Escherichia coli ushA, Protein UshA [P07024]

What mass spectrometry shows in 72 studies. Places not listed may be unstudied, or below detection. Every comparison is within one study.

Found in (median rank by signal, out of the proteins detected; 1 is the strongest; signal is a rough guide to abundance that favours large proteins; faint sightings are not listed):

biofilm: #530 of 2100 (2 studies, 510 to 550)
cultured cells (Escherichia coli with Escherichia virus T7): #680 of 2700 (1 study)
adhered cells: #460 of 950 (1 study)
cultured cells: #630 of 1800 (60 studies, middle half 490 to 770)
cultured cells (Escherichia coli with Escherichia phage hildybeyeler): #810 of 2400 (1 study)
cultured cells (Escherichia coli with Eggerthella lenta): #820 of 1300 (1 study)
cultured cells (Escherichia coli with Piromyces finnis): #900 of 1600 (1 study)

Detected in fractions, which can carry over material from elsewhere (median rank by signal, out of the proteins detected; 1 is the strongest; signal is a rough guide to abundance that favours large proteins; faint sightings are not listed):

cultured cells, extracellular vesicles: #14 of 580 (1 study)
cultured cells, cell surface: #52 of 700 (1 study)
cultured cells, insoluble fraction: #330 of 2100 (1 study)
cultured cells, soluble high molecular weight fraction: #340 of 1800 (1 study)
culture medium (Escherichia phage lambda with Escherichia coli): #340 of 1500 (1 study)
cultured cells, soluble fraction: #520 of 2100 (1 study)

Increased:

engineered formatotrophic Escherichia coli K4 strains carrying the mevalonate pathway plasmid; K4M* strain vs K4e parental strain, during mevalonate production: 1.6-fold (n=4)
human SNU-C5 colorectal cancer cells; EPEC-0 infection (2 h) vs uninfected: 3.6-fold (n=2)
human SNU-C5 colorectal cancer cells; EPEC-1 infection (2 h) vs uninfected: 14-fold (n=2)
human SNU-C5 colorectal cancer cells; EPEC-2 infection (2 h) vs uninfected: 10-fold (n=2)
human SNU-C5 colorectal cancer cells; EPEC-1 TirAA infection (2 h) vs uninfected: 18-fold (n=2)

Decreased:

Escherichia coli MG1655 cells grown in LB; dnaKJ deletion vs wild type: 1.6-fold (n=2)
Escherichia coli MG1655 cells grown in LB; dnaKJ and lon deletion vs wild type: 1.6-fold (n=2)
Escherichia coli K-12 MG1655 cells grown in MOPS glucose minimal medium; aerobic vs anaerobic growth, wild type: 1.7-fold (n=3)
Escherichia coli K-12 cells growing in LB; 90 min outgrowth vs stationary phase (0 min): 2.9-fold (n=2)
Escherichia coli K-12 MG1655 cells grown in Gutnick minimal medium and nitrogen-starved for 24 h; hfq deletion vs wild type: 1.7-fold (n=3)
Escherichia coli K-12 cultures; reduced CM-AMP1 (sub-lethal) vs untreated: 1.6-fold (n=5)
Escherichia coli ATCC 25922 grown to early stationary phase in Mueller-Hinton broth; nitroxoline-resistant mutant M10 vs wild type: 2.2-fold (n=4)
Escherichia coli ATCC 25922 cells grown in LB to early stationary phase; corramycin (0.125x MIC) vs DMSO: 1.9-fold (n=4)

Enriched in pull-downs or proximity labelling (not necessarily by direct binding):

anti-FLAG pull-downs from Escherichia coli K12 lysate with TEV elution; RpoB-SPA pull-down vs untagged K12 mock pull-down: quantified only in RpoB bait (n=3, technical repeats)